## fabD, Malonyl CoA-acyl carrier protein transacylase, Mycobacterium tuberculosis

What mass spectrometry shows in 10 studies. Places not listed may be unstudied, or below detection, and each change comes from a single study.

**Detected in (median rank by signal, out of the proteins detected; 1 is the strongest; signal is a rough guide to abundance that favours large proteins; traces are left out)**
cultured cells	no. 530 of 2000 (9 studies, middle half 420 to 680)

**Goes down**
Mycobacterium tuberculosis H37Rv cultures in Sauton's medium; zinc-limited vs zinc-replete medium: 4.1× (n=3)
Mycobacterium tuberculosis H37Ra cells grown in 7H9 medium with OADC; corramycin (0.125x MIC, 5 d) vs DMSO: 1.9× (n=4)
cell lysate of Mycobacterium tuberculosis clinical isolate S169 cultures; acid stress pH 4.5 vs pH 6.5: 2.8× (n=3)